GOLGA5 – Golgin subfamily A member 5, Sus scrofa

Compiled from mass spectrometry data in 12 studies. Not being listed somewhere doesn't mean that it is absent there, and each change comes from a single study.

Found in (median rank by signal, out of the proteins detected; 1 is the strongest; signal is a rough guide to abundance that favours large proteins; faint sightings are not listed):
- pancreas; no. 1600 of 6500 (2 studies, 1600 to 1700)
- endometrium; no. 1600 of 5100 (1 study)
- anterior pituitary cells; no. 1900 of 6400 (1 study)
- granulosa cells; no. 1700 of 4300 (1 study)
- pancreatic ductal organoids; no. 2600 of 8300 (1 study)
- cecum; no. 1800 of 3500 (1 study)
- distal colon; no. 1700 of 3200 (1 study)
- duodenum; no. 1800 of 3500 (1 study)
- liver; no. 2400 of 5600 (1 study)
- jejunum; no. 1900 of 3500 (1 study)
- ileum; no. 2100 of 3300 (1 study)
- left ventricle; no. 3200 of 5000 (1 study)
- lung; no. 3200 of 4600 (1 study)
- right atrium; no. 3400 of 5200 (1 study)
- right ventricle; no. 3400 of 5000 (1 study)
- left atrium; no. 3500 of 5200 (1 study)
- lung; no. 4200 of 6100 (1 study)

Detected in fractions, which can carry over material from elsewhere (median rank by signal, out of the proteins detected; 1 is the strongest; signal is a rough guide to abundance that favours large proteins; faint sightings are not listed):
- gastric parietal cells, stimulation-associated vesicles; no. 230 of 2400 (1 study)